**Glutamine and serine-rich protein 1 (QSER1), Homo sapiens (entries 1 to 166 of 332)**

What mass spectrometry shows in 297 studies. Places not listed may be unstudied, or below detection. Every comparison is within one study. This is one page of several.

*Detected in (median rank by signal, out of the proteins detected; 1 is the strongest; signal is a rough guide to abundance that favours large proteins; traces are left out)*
• hCMEC/D3 cells  #530 of 3200 (1 study)
• D283 Med cells  #1000 of 9600 (1 study)
• OCI-AML2 cells  #540 of 2700 (1 study)
• stem cell-derived cerebral organoids  #850 of 5600 (1 study)
• K029A cells  #1500 of 6600 (1 study)
• LM2 cells  #1800 of 7400 (1 study)
• 451Lu cells  #1400 of 4000 (1 study)
• LS180 cells  #2300 of 11000 (1 study)
• embryoid bodies  #2000 of 7200 (1 study)
• induced pluripotent stem cells  #2300 of 7700 (15 studies, middle half 1800 to 2800)
• iPS cells  #1600 of 3800 (4 studies, 1500 to 6100)
• cultured breast cell line  #2200 of 6900 (1 study)
• embryonic stem cells  #2300 of 7200 (5 studies, 1100 to 4800)
• MAST109 cells  #2700 of 8700 (1 study)
• Mast97 cells  #2700 of 8700 (1 study)
• A549-ACE2 cells (Homo sapiens with Severe acute respiratory syndrome coronavirus 2)  #2300 of 6300 (1 study)
• A549-ACE2 cells  #2400 of 6300 (1 study)
• glioblastoma cells  #2600 of 7200 (1 study)
• HEK293 Flp-In cells  #2800 of 8400 (1 study)
• OECM-1 cells  #2500 of 6700 (1 study)
• HCT116 cells  #2600 of 7300 (12 studies, middle half 2300 to 3900)
• cancer cell lines  #2500 of 6900 (2 studies, 2300 to 2800)
• NCI-H1568 cells  #2600 of 7200 (1 study)
• HaCaT cells (Homo sapiens with Human alphaherpesvirus 1)  #2400 of 5800 (1 study)
• BT-20 cells  #2900 of 8100 (1 study)
• MDA-MB-468 cells  #2500 of 6200 (4 studies, 2300 to 2700)
• SEM cells  #2900 of 8100 (1 study)
• SNU-C5 cells  #2900 of 8000 (1 study)
• KYSE-270 cells  #2900 of 8300 (1 study)
• SH-SY5Y cells  #3000 of 8600 (8 studies, middle half 2800 to 4500)
• Merkel cell carcinoma xenograft tumor (Homo sapiens with Mus musculus)  #3400 of 11000 (1 study)
• SK-MEL-147 cells  #2900 of 8000 (1 study)
• induced neurons  #2900 of 7800 (2 studies, 2300 to 3600)
• HaCaT cells  #3000 of 8400 (3 studies, 2400 to 6400)
• SNU-C5 cells (Homo sapiens with Escherichia coli)  #3200 of 9100 (1 study)
• TIG-3 cells  #2700 of 6700 (1 study)
• urothelial cells (Homo sapiens with BK polyomavirus)  #2900 of 7500 (1 study)
• SU.86.86 cells  #3000 of 7900 (1 study)
• urothelial cells  #2900 of 7500 (1 study)
• renal proximal tubular epithelial cells (Homo sapiens with BK polyomavirus)  #2900 of 7500 (1 study)
• KCNR cells  #3200 of 8700 (1 study)
• OCI-Ly1 cells  #3100 of 7900 (1 study)
• KBM-7 cells  #3000 of 7500 (1 study)
• renal proximal tubular epithelial cells  #3000 of 7500 (1 study)
• U2OS cells  #3000 of 7000 (8 studies, middle half 2100 to 3800)
• Flp-In 293 cells  #3100 of 7700 (1 study)
• MIA PaCa-2 cells  #2900 of 6500 (4 studies, 2500 to 4300)
• MEL202 R625G-DEG cells  #3200 of 7900 (1 study)
• 1321N1 cells  #3700 of 11000 (1 study)
• HAP1 cells  #3100 of 7200 (7 studies, 2600 to 5100)
• NALM-6 cells  #3300 of 8100 (1 study)
• fibroblasts (Homo sapiens with Murine respirovirus)  #3200 of 7300 (1 study)
• fibroblasts  #3200 of 7300 (1 study)
• Ramos cells  #3100 of 6800 (1 study)
• MDA-MB-231 cells  #3000 of 6400 (10 studies, middle half 2600 to 4300)
• Huh7 cells  #3800 of 9800 (3 studies, 1100 to 6500)
• LM3 cells  #2800 of 5300 (1 study)
• RKO cells  #3200 of 7000 (5 studies, 960 to 3900)
• GAMG cells  #3300 of 7400 (1 study)
• HT-1080 cells  #3600 of 8500 (2 studies, 3200 to 3900)
• SW480 cells  #3100 of 6500 (2 studies, 2700 to 3600)
• NCI-H1975 cells  #3500 of 7900 (1 study)
• COR-L24 cells  #3600 of 8500 (1 study)
• iPSC-derived neurons  #3100 of 6300 (2 studies, 2900 to 3400)
• giant cell tumor of bone cells  #3300 of 7000 (1 study)
• BLM cells  #3500 of 7700 (1 study)
• PSN1 cells  #3800 of 8900 (1 study)
• A549 cells (Homo sapiens with Influenza A virus)  #3700 of 8600 (3 studies, 2100 to 4900)
• MDA-MB-231-LM2 cells  #3100 of 5600 (1 study)
• HUVEC-CS cells  #3200 of 5900 (1 study)
• Flp-In T-REx 293 cells  #3700 of 8300 (1 study)
• SUM159PT cells  #3200 of 6000 (4 studies, 2100 to 3600)
• HEK293 cells  #3500 of 7100 (15 studies, middle half 3200 to 4600)
• SW1990 cells  #3500 of 7000 (1 study)
• trophectoderm-like cells  #3900 of 8600 (1 study)
• pluripotent stem cells  #3100 of 5600 (1 study)
• SCC13 cells  #2800 of 4400 (1 study)
• HT-29 cells  #3900 of 8300 (4 studies, 1200 to 6700)
• glioma stem cells  #3900 of 8500 (2 studies, 3300 to 4500)
• HEK293T cells (Homo sapiens with Severe acute respiratory syndrome coronavirus 2)  #3100 of 5200 (1 study)
• SW620 cells  #3600 of 7200 (2 studies, 3400 to 3900)
• osteosarcoma cells  #3600 of 7100 (1 study)
• HLE-B3 cells  #2900 of 4600 (1 study)
• BeWo b30 cells  #2700 of 4000 (1 study)
• H9 embryonic stem cells  #2900 of 4600 (1 study)
• QBI-293 cells  #3600 of 7000 (1 study)
• MelJuSo cells  #3600 of 6700 (1 study)
• A549 cells  #3900 of 7700 (12 studies, middle half 3100 to 4700)
• HEK293T cells  #3500 of 6300 (19 studies, middle half 2700 to 4100)
• A549-hACE2 cells  #3700 of 6700 (1 study)
• A549-hACE2 cells (Homo sapiens with Severe acute respiratory syndrome coronavirus 2)  #3700 of 6700 (1 study)
• A375 cells  #3900 of 7400 (4 studies, 2900 to 4600)
• Calu-3 cells (Homo sapiens with Severe acute respiratory syndrome coronavirus 2)  #3900 of 7400 (1 study)
• medulloblastoma  #3900 of 7200 (1 study)
• U-87 MG cells  #4100 of 7900 (2 studies, 3600 to 4500)
• A-498 cells  #3900 of 7400 (1 study)
• bone marrow mesenchymal stem cells  #4000 of 7100 (1 study)
• gastric cancer cell lines  #4100 of 7500 (1 study)
• MCF10A cells  #3600 of 5600 (1 study)
• A549 cells (Homo sapiens with Human adenovirus C serotype 5)  #3600 of 5600 (1 study)
• A549 cells (Homo sapiens with Influenza B virus)  #3500 of 5300 (1 study)
• NCI-H929 cells  #4400 of 8500 (1 study)
• SK-MEL-2 cells  #4300 of 8000 (1 study)
• OVCAR-8 cells  #3900 of 6300 (2 studies, 3600 to 4100)
• SK-N-BE(2) cells  #4000 of 6800 (2 studies, 2800 to 5200)
• iPSC-derived neural cells  #4500 of 8300 (1 study)
• SCaBER cells  #3600 of 5400 (1 study)
• NB1 cells  #4500 of 8300 (2 studies, 2800 to 6300)
• NCI-H660 cells  #4800 of 9500 (1 study)
• RC-K8 cells  #4400 of 7800 (1 study)
• U937 cells  #4300 of 7300 (1 study)
• lung  #4700 of 8800 (1 study)
• HFFF-TERT fibroblasts (Homo sapiens with Vaccinia virus)  #4200 of 6900 (2 studies, 3500 to 4800)
• T-ALL cells  #4300 of 7500 (1 study)
• foreskin fibroblasts  #4300 of 7200 (1 study)
• HCT-15 cells  #3700 of 5400 (1 study)
• A431 cells  #4500 of 8000 (2 studies, 4000 to 4900)
• SK-BR-3 cells  #3800 of 5700 (2 studies, 3700 to 3900)
• hESC-derived organoids  #4300 of 7200 (1 study)
• SKOV3-IP1 cells  #4100 of 6300 (1 study)
• iPSC-derived midbrain progenitor cells  #4300 of 6700 (1 study)
• iPSC-derived astrocytes (Homo sapiens with JC polyomavirus)  #4500 of 7600 (1 study)
• SK-MEL-28 cells  #5400 of 11000 (1 study)
• JJN-3 cells  #4800 of 8400 (1 study)
• Ishikawa cells  #4300 of 6800 (1 study)
• A2780 cells  #4600 of 7600 (2 studies, 4300 to 4800)
• HFFF-TERT fibroblasts  #4400 of 6900 (2 studies, 3800 to 5000)
• K562 cells  #4600 of 7500 (9 studies, middle half 3500 to 4900)
• MM.1S cells  #4900 of 8300 (1 study)
• TEX cells  #4400 of 6800 (1 study)
• PC-3 cells  #4900 of 8300 (2 studies, 4600 to 5100)
• osteoblasts  #4500 of 7100 (1 study)
• colon cancer cells  #4200 of 6100 (1 study)
• HMC3 cells  #4900 of 8100 (2 studies, 4600 to 5200)
• cancer-associated fibroblasts  #4400 of 6400 (1 study)
• melanoma cells  #4700 of 7400 (1 study)
• Jurkat cells  #4700 of 7500 (3 studies, 2500 to 5100)
• NCI-H2030 cells  #4900 of 7900 (1 study)
• A673 cells  #4400 of 6300 (1 study)
• BT-549 cells  #4800 of 7500 (1 study)
• neural progenitor cells  #4800 of 7500 (2 studies, 4300 to 5300)
• MCF7 cells  #4900 of 7800 (7 studies, 3900 to 5300)
• OVCAR-3 cells  #5200 of 8700 (2 studies, 3900 to 6500)
• SNU-423 cells  #4600 of 6600 (1 study)
• Hep3B2.1-7 cells  #4600 of 6600 (1 study)
• LPS141 cells  #4600 of 6600 (1 study)
• T24 cells  #5000 of 7700 (2 studies, 3600 to 6400)
• iPSC-derived cardiac cells  #4800 of 6800 (1 study)
• THP-1 cells  #4800 of 7100 (1 study)
• OV81.2 cells  #4900 of 7200 (1 study)
• T-REx-293 cells  #5500 of 8900 (1 study)
• WM239A cells  #4900 of 7200 (1 study)
• iPSC-derived neuronal cells  #5100 of 7600 (1 study)
• MD55A3 cells  #5100 of 7700 (1 study)
• PANC-1 cells  #5300 of 7800 (3 studies, 3100 to 5600)
• HepG2 cells  #5500 of 8200 (1 study)
• lymphoma cell lines  #5900 of 9100 (1 study)
• LS1034 cells  #5500 of 7900 (1 study)

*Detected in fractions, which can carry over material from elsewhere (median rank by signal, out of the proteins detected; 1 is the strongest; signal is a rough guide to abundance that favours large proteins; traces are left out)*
• HEK293F cells, nucleus  #1100 of 5100 (1 study)
• Huh7 cells, nucleus  #1000 of 4200 (1 study)
• fibroblasts, nucleus  #1400 of 6600 (1 study)
• fibroblasts, nucleus (Homo sapiens with Murine respirovirus)  #1400 of 6600 (1 study)

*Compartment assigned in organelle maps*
• nucleus  NCI-H1568 cells, NCI-H1975 cells, NCI-H2009 cells, NCI-H727 cells, HEK293 cells
• nucleosol  HCC827 cells, MCF7 cells, NCI-H322 cells
• chromatin  U2OS cells, CFBE41o- cells

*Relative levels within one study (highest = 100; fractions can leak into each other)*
• esophagus cancer cell lines 100, endometrium cancer cell lines 85, soft tissue cancer cell lines 82, upper aerodigestive tract cancer cell lines 75, down to prostate cancer cell lines 25